== Aedes aegypti 5575914, ATP synthase subunit alpha ==

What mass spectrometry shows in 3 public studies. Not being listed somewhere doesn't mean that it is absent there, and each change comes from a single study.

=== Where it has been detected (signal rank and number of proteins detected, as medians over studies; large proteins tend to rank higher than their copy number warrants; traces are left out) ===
- adult female — #4 of 450 (1 study)
- larva — #7 of 860 (1 study)
- testis (Aedes aegypti with Wolbachia pipientis) — #23 of 2400 (1 study)
- embryo (Aedes aegypti with Wolbachia pipientis) — #21 of 1000 (1 study)
- Aag-2 cells (Aedes aegypti with Chikungunya virus) — #24 of 1300 (1 study)
- Aag-2 cells — #29 of 1400 (1 study)